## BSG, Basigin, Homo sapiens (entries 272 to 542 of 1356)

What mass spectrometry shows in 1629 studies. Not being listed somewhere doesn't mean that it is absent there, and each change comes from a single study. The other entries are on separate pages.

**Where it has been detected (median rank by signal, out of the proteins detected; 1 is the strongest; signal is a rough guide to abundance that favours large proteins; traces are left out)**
H1299 cells	#650 of 7300 (3 studies, 280 to 1100)
aortic smooth muscle cells	#560 of 5300 (1 study)
HAP1 cells	#640 of 7000 (12 studies, middle half 320 to 810)
Flp-In 293 cells	#670 of 7700 (1 study)
MOLM-13 cells	#540 of 4800 (4 studies, 41 to 810)
brain microvascular endothelial cells	#540 of 4900 (5 studies, 260 to 660)
MM6 cells	#590 of 5900 (1 study)
A2780 cells	#600 of 6100 (4 studies, 330 to 960)
monocyte-derived macrophages	#510 of 4300 (9 studies, middle half 420 to 920)
OKF6/TERT1 cells	#500 of 4100 (1 study)
glioblastoma stem cells	#420 of 2900 (2 studies, 280 to 560)
MDA-MB-231 cells	#500 of 4100 (37 studies, middle half 410 to 900)
pancreatic stellate cells	#500 of 4200 (1 study)
mature monocyte-derived dendritic cells (Homo sapiens with human herpesvirus 1)	#480 of 3800 (1 study)
HSMM-C3 cells	#500 of 4100 (1 study)
JHOC-5 cells	#650 of 6900 (2 studies, 580 to 720)
UPMM3 cells	#440 of 3200 (1 study)
meibomian gland carcinoma cells	#480 of 3800 (1 study)
retinal pigment epithelium	#660 of 7100 (1 study)
medulloblastoma	#690 of 7700 (2 studies, 500 to 880)
HEK293A cells	#520 of 4400 (1 study)
colon cancer cells	#620 of 6100 (1 study)
A549-ACE2 cells	#600 of 5700 (3 studies, 570 to 950)
heart	#420 of 2800 (5 studies, 150 to 690)
NCI-H660 cells	#780 of 9500 (1 study)
Expi293F cells	#470 of 3400 (1 study)
BT40 cells	#550 of 4600 (1 study)
monocyte-derived mature dendritic cells (Homo sapiens with Human alphaherpesvirus 1)	#500 of 3900 (1 study)
HT-29 cells	#680 of 7100 (6 studies, 320 to 2400)
right atrial appendage	#510 of 3900 (1 study)
bladder cancer cell lines	#570 of 4900 (1 study)
visceral adipose tissue	#390 of 2300 (3 studies, 350 to 580)
C3A cells	#480 of 3400 (1 study)
aortic endothelial cells	#640 of 6100 (2 studies, 420 to 860)
MDA-MB-436 cells	#330 of 1600 (1 study)
BEAS-2B cells	#590 of 5100 (2 studies, 550 to 640)
CA1 region of hippocampus	#600 of 5300 (1 study)
MRC-5 cells (Homo sapiens with Simian adenovirus Y25 with Severe acute respiratory syndrome coronavirus 2)	#640 of 5900 (1 study)
kidney tubules	#580 of 5000 (1 study)
colon submucosa/wall	#450 of 3000 (1 study)
HSB-2 cells	#480 of 3300 (1 study)
U937 cells	#610 of 5400 (6 studies, 450 to 1000)
HL-60 cells	#560 of 4600 (6 studies, 260 to 1300)
A375 cells	#630 of 5800 (15 studies, middle half 560 to 1000)
olfactory neuroepithelial cells	#450 of 2900 (1 study)
THP-1 macrophages	#530 of 4000 (10 studies, middle half 380 to 760)
iPSC-derived cortical neurons	#620 of 5500 (2 studies, 370 to 870)
type 1 skeletal muscle fibers	#360 of 1900 (1 study)
B-ALL cells	#360 of 1800 (1 study)
Huh7 cells (Homo sapiens with Severe acute respiratory syndrome coronavirus 2)	#650 of 5900 (2 studies, 290 to 1000)
liver metastasis	#710 of 7000 (1 study)
MelJuSo cells	#600 of 5000 (2 studies, 570 to 630)
U-87 MG cells	#610 of 5200 (4 studies, 370 to 960)
NB4 cells	#600 of 4900 (2 studies, 430 to 760)
22Rv1 cells	#610 of 5100 (9 studies, middle half 380 to 660)
SK-N-BE(2) cells	#690 of 6600 (2 studies, 410 to 980)
pelvis	#630 of 5400 (1 study)
gingival fibroblasts (Homo sapiens with Human alphaherpesvirus 1)	#620 of 5200 (1 study)
temporal artery	#560 of 4200 (1 study)
urine	#390 of 2000 (7 studies, 320 to 1200)
iPSC-derived neurons	#720 of 6800 (6 studies, 300 to 1100)
Hs 578T cells	#660 of 5800 (1 study)
bronchial epithelial cells	#530 of 3700 (3 studies, 270 to 990)
Huh7 cells (Homo sapiens with MERS coronavirus)	#720 of 6900 (1 study)
epithelial cells	#470 of 2900 (1 study)
liver sinusoidal endothelial cells	#720 of 6800 (1 study)
perirhinal cortex	#620 of 4900 (1 study)
aortic valve	#540 of 3800 (1 study)
entorhinal cortex	#610 of 4800 (1 study)
A375R cells	#660 of 5600 (1 study)
occipital artery	#570 of 4200 (1 study)
macrophages	#530 of 3600 (2 studies, 230 to 840)
bronchial epithelial cells (Homo sapiens with Severe acute respiratory syndrome coronavirus 2)	#650 of 5400 (1 study)
bone marrow mesenchymal stem cells	#560 of 4000 (3 studies, 480 to 1000)
HBLAK cells	#440 of 2400 (1 study)
hippocampus	#580 of 4100 (4 studies, 420 to 1000)
middle temporal gyrus	#510 of 3200 (1 study)
MEG-01 cells	#770 of 7300 (2 studies, 390 to 1100)
skin organoid epidermis	#760 of 7100 (1 study)
OCI-AML5 cells	#690 of 5900 (1 study)
OVCAR-8 cells	#700 of 6000 (3 studies, 220 to 710)
LOUCY cells	#550 of 3600 (1 study)
U1 cells (Homo sapiens with Human immunodeficiency virus 1)	#730 of 6400 (1 study)
midbrain organoids	#600 of 4400 (2 studies, 560 to 640)
N/TERT-1 keratinocytes	#750 of 6900 (1 study)
BJ-5ta cells	#730 of 6400 (1 study)
ES-2 cells	#630 of 4800 (1 study)
adipocytes	#560 of 3700 (2 studies, 350 to 760)
CCRF-CEM cells	#550 of 3600 (1 study)
subcutaneous adipose tissue	#510 of 3100 (4 studies, 300 to 720)
786-O cells	#370 of 1600 (3 studies, 270 to 590)
rectal cancer	#580 of 4000 (1 study)
bronchial epithelial cells (Homo sapiens with Severe acute respiratory syndrome-related coronavirus)	#680 of 5400 (1 study)
jejunal enteroids	#750 of 6700 (1 study)
tumor pericytes	#690 of 5600 (1 study)
left ventricle myocardium	#480 of 2700 (3 studies, 410 to 510)
epidermal keratinocytes	#500 of 2900 (3 studies, 420 to 500)
SQ20B cells	#520 of 3200 (1 study)
HMEC-1 cells	#540 of 3300 (1 study)
brown adipocytes	#510 of 3100 (1 study)
Caki-1 cells	#440 of 2200 (3 studies, 370 to 610)
pelvis bone marrow	#690 of 5500 (1 study)
HEK293T cells (Homo sapiens with Human immunodeficiency virus 2)	#270 of 810 (1 study)
OV81.2 cells	#800 of 7200 (1 study)
H292 cells	#380 of 1700 (1 study)
Ishikawa cells	#690 of 5400 (2 studies, 420 to 960)
neural progenitor cells	#760 of 6500 (4 studies, 400 to 1800)
C1R cells	#450 of 2200 (1 study)
skeletal muscle fibers	#440 of 2200 (7 studies, 190 to 840)
HFF-1 cells (Homo sapiens with Monkeypox virus)	#520 of 3000 (1 study)
OCI-AML2 cells	#630 of 4400 (2 studies, 260 to 1000)
epidermis	#410 of 1800 (2 studies, 320 to 500)
induced neurons	#730 of 5900 (5 studies, 360 to 2000)
A673 cells	#740 of 5900 (2 studies, 660 to 810)
neural stem cell spheroids	#490 of 2600 (1 study)
hippocampal graft (Homo sapiens with Mus musculus)	#840 of 7600 (1 study)
MRC-5 cells	#570 of 3500 (3 studies, 270 to 1100)
amnion	#440 of 2100 (1 study)
white matter	#540 of 3100 (4 studies, 320 to 1200)
placental villi	#560 of 3200 (1 study)
brain organoids (Homo sapiens with Oropouche virus)	#720 of 5200 (1 study)
sensorimotor cortex	#570 of 3200 (1 study)
keratinocytes	#640 of 4100 (6 studies, 160 to 1500)
SeAx cells	#590 of 3500 (1 study)
coronary artery endothelial cells	#620 of 3900 (4 studies, 530 to 880)
myoblasts (Homo sapiens with Zika virus)	#570 of 3300 (1 study)
lung adenocarcinoma cells	#750 of 5600 (3 studies, 470 to 1400)
H226 cells	#560 of 3100 (1 study)
HFF-1 cells	#690 of 4700 (4 studies, 400 to 940)
dermal lymphatic endothelial cells	#690 of 4600 (1 study)
podocytes	#520 of 2700 (2 studies, 450 to 600)
premotor cortex	#620 of 3700 (1 study)
transplanted colon organoids	#700 of 4700 (1 study)
OCI-AML3 cells	#670 of 4300 (3 studies, 320 to 890)
UPMD2 cells	#570 of 3200 (1 study)
PEER cells	#590 of 3400 (1 study)
NCI-H2030 cells	#770 of 5600 (2 studies, 660 to 870)
LGG275 astrocytoma cells	#740 of 5300 (1 study)
AMO-1 cells	#640 of 3900 (2 studies, 450 to 840)
ABC-1 cells	#590 of 3300 (1 study)
VL-17A cells	#810 of 6100 (1 study)
WM239A cells	#880 of 7200 (1 study)
Caki-2 cells	#470 of 2100 (2 studies, 430 to 510)
SK-MEL-28 cells	#870 of 7000 (2 studies, 850 to 890)
SK-HEP-1 cells	#630 of 3600 (1 study)
right ventricle myocardium	#530 of 2600 (1 study)
PL-21 cells	#790 of 5700 (1 study)
H4 cells	#750 of 5100 (1 study)
H9 embryonic stem cells	#710 of 4600 (1 study)
SUIT-2.028 cells	#440 of 1700 (1 study)
GP2d cells	#840 of 6200 (1 study)
myotubes	#540 of 2500 (3 studies, 320 to 720)
cortical organoids	#740 of 4800 (5 studies, 390 to 1000)
DKFZ-BT40 cells	#810 of 5600 (1 study)
RS4;11 cells	#820 of 5800 (1 study)
cancer-associated fibroblasts	#880 of 6700 (2 studies, 570 to 1200)
olfactory mucosa	#620 of 3300 (1 study)
oral squamous cell carcinoma	#730 of 4600 (1 study)
LN-18 cells	#510 of 2300 (1 study)
HFE cells	#440 of 1700 (1 study)
MKN45 cells	#540 of 2400 (1 study)
brain	#740 of 4700 (5 studies, 140 to 2000)
lentoid bodies	#1000 of 8700 (1 study)
skull	#710 of 4200 (2 studies, 590 to 830)
Purkinje cells	#640 of 3400 (1 study)
T cells	#680 of 3900 (6 studies, 460 to 1100)
CD8+ T cell clones	#590 of 2800 (1 study)
WaGa cells (Homo sapiens with Merkel cell polyomavirus)	#710 of 4200 (1 study)
pancreatic cancer cell lines	#650 of 3500 (1 study)
pericytes	#890 of 6500 (1 study)
SH-SY5Y cells	#950 of 7300 (14 studies, middle half 660 to 1800)
ML-2 cells	#850 of 5800 (1 study)
ACHN cells	#650 of 3400 (1 study)
C-28/I2 cells	#690 of 3800 (1 study)
synovial membrane	#930 of 7000 (1 study)
vertebra	#840 of 5700 (1 study)
ascending colon	#530 of 2300 (1 study)
RPMI-8226 cells	#780 of 4900 (3 studies, 290 to 1200)
placental villi (Homo sapiens with Zika virus)	#640 of 3200 (1 study)
AC16 cells (Homo sapiens with Severe acute respiratory syndrome coronavirus 2)	#740 of 4400 (1 study)
P12-ICHIKAWA cells	#650 of 3300 (1 study)
myocardium	#600 of 2800 (1 study)
colorectal cancer organoids	#770 of 4600 (4 studies, 220 to 1300)
T2 cells	#780 of 4700 (1 study)
brainstem organoids	#620 of 3000 (1 study)
iPSC-derived astrocytes (Homo sapiens with JC polyomavirus)	#990 of 7600 (1 study)
SUM159PT cells	#850 of 5600 (6 studies, 280 to 2000)
HPB-ALL cells	#650 of 3200 (1 study)
HPAF-II cells	#600 of 2700 (3 studies, 550 to 600)
occipital cortex	#710 of 3800 (1 study)
SCC61 cells	#660 of 3300 (1 study)
OPM-2 cells	#1000 of 8100 (1 study)
A549-ACE2 cells (Homo sapiens with Severe acute respiratory syndrome coronavirus 2)	#880 of 5700 (3 studies, 590 to 970)
pluripotent stem cell-derived neurons	#740 of 4100 (1 study)
MKL-1 cells (Homo sapiens with Merkel cell polyomavirus)	#730 of 3900 (1 study)
head and neck squamous cell carcinoma tumor	#1100 of 9200 (1 study)
BT-20 cells	#920 of 6000 (2 studies, 760 to 1100)
GSC456 glioblastoma stem cells	#990 of 7000 (1 study)
cultured breast cell line	#980 of 6900 (1 study)
NLF cells	#710 of 3600 (1 study)
ventricular zone	#600 of 2600 (1 study)
MOLT-16 cells	#680 of 3400 (1 study)
NUGC-4 cells	#570 of 2300 (1 study)
CD4+ CAR-T cells	#850 of 5100 (1 study)
cervical squamous cell carcinoma cells	#950 of 6300 (1 study)
myoblasts	#610 of 2700 (2 studies, 540 to 690)
A549 cells	#940 of 6200 (29 studies, middle half 720 to 1400)
intestinal epithelial cell monolayers	#880 of 5500 (1 study)
SGBS preadipocytes	#610 of 2600 (1 study)
anterior lens capsule	#880 of 5500 (1 study)
primary hepatocytes	#840 of 4900 (3 studies, 770 to 880)
NUGC cells	#570 of 2200 (1 study)
cerebral thrombus	#280 of 530 (1 study)
iPSC-derived dopaminergic neurons	#1100 of 8800 (1 study)
RPE1 cells	#660 of 3000 (5 studies, 590 to 990)
cartilage	#300 of 620 (1 study)
HK-2 cells (Homo sapiens with Severe acute respiratory syndrome coronavirus 2)	#790 of 4300 (1 study)
sperm	#770 of 4000 (7 studies, 500 to 1200)
olfactory bulb	#670 of 3000 (2 studies, 190 to 1100)
red blood cells	#330 of 760 (5 studies, 36 to 340)
endothelial cells	#630 of 2700 (2 studies, 190 to 1100)
MM.1S cells	#920 of 5600 (8 studies, middle half 600 to 1100)
HCCLM3 cells	#930 of 5800 (1 study)
SD-1 cells	#920 of 5700 (1 study)
PC-3 and PC-3M cells	#620 of 2600 (1 study)
COR-L24 cells	#1100 of 8500 (1 study)
NCH82 cells	#620 of 2600 (1 study)
soleus muscle	#840 of 4700 (2 studies, 330 to 1400)
KBM-7 cells	#1100 of 7500 (1 study)
BPH1 cells	#490 of 1600 (1 study)
Panc 10.05 cells	#910 of 5500 (1 study)
RMG-1 cells	#620 of 2500 (1 study)
SK-N-SH cells	#710 of 3300 (1 study)
A549-ACE2 cells (Homo sapiens with Severe acute respiratory syndrome-related coronavirus)	#940 of 5700 (1 study)
Ramos cells	#830 of 4500 (5 studies, 670 to 1700)
Huh-7 Lunet cells	#640 of 2700 (1 study)
Caco-2 cells	#840 of 4500 (7 studies, 520 to 1800)
HCC38 cells	#390 of 960 (1 study)
ALL-SIL cells	#720 of 3300 (1 study)
92-1 cells	#680 of 2900 (1 study)
dermal microvascular endothelial cells	#1000 of 6700 (2 studies, 150 to 1900)
iPSC-derived microglia	#870 of 4800 (4 studies, 450 to 2100)
peripheral blood mononuclear cells	#970 of 5900 (5 studies, 800 to 2000)
dentate gyrus	#880 of 4900 (1 study)
cerebral arteries	#260 of 430 (1 study)
OSU-CLL cells	#370 of 840 (1 study)
adipose-derived stem cells	#700 of 3100 (1 study)
kidney cortex	#870 of 4600 (2 studies, 600 to 1100)
Patu-T cells	#670 of 2800 (1 study)
A431/CCKBR cells	#760 of 3500 (1 study)
BxPC-3 cells	#740 of 3300 (3 studies, 350 to 740)
skeletal muscle	#590 of 2100 (17 studies, middle half 460 to 810)
ERα-CALUX cells	#890 of 4700 (1 study)
Jurkat cells	#970 of 5600 (19 studies, middle half 610 to 1300)
bone marrow reticulocytes	#540 of 1700 (1 study)
ovarian tumor	#1100 of 7300 (3 studies, 540 to 1500)
prostate tumor xenograft	#500 of 1500 (1 study)
OMM2.3 cells	#750 of 3300 (1 study)
exocrine pancreas	#1000 of 5800 (2 studies, 730 to 1300)
left atrium	#960 of 5300 (1 study)
PNT1A cells	#960 of 5300 (1 study)
UPMM2 cells	#720 of 3000 (1 study)
SNU-C5 cells (Homo sapiens with Escherichia coli)	#1300 of 9100 (1 study)
low-grade serous ovarian carcinoma cell lines	#980 of 5500 (1 study)
melanoma	#1100 of 7300 (3 studies, 1100 to 2100)
SEM cells	#1200 of 8100 (1 study)
Huh1 cells	#1000 of 5900 (2 studies, 940 to 1100)
HFF-1 cells (Homo sapiens with Human betaherpesvirus 5)	#950 of 5100 (1 study)
low-density neutrophils	#760 of 3200 (1 study)
AML cells	#1000 of 5800 (4 studies, 250 to 1200)
ileal surface epithelium	#440 of 1100 (1 study)